# phka2 (phosphorylase kinase, alpha 2 (liver)), Danio rerio

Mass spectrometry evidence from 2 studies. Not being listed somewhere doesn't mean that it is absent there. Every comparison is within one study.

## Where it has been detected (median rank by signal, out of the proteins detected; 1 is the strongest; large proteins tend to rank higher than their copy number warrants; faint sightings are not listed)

* ventricle — rank 1100 of 5000 (1 study)
* atrium — rank 1700 of 5300 (1 study)
* liver — rank 3300 of 5200 (1 study)